Saccharomyces cerevisiae INP1, Inheritance of peroxisomes protein 1

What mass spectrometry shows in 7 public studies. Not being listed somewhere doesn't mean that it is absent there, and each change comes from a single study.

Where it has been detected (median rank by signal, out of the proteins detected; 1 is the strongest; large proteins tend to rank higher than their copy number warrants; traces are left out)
• cultured cells: #2300 of 4100 (3 studies, 1300 to 2500)

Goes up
• whole cells of Saccharomyces cerevisiae strain BY4741; oleate vs glucose as carbon source: 1.6-fold (n=4)

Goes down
• mitochondria isolated from Saccharomyces cerevisiae YPH499 cells; 37 °C vs 23 °C in wild type: 1.6-fold (n=4)

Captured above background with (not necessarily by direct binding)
• streptavidin pull-downs from Saccharomyces cerevisiae cells overexpressing Pex3 under the TEF1 promoter, grown in YPAD with biotin; Pex3-TurboID pull-down vs control without TurboID, both with 100 µM biotin for 3 h: quantified only in Pex3-TurboID (n=3)

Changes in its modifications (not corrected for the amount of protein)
• S4 phosphorylation (Q03694): Saccharomyces cerevisiae wild-type cells grown in synthetic dextrose complete medium; nitrogen starvation vs exponential growth, wild type: 2.4-fold higher (n=6)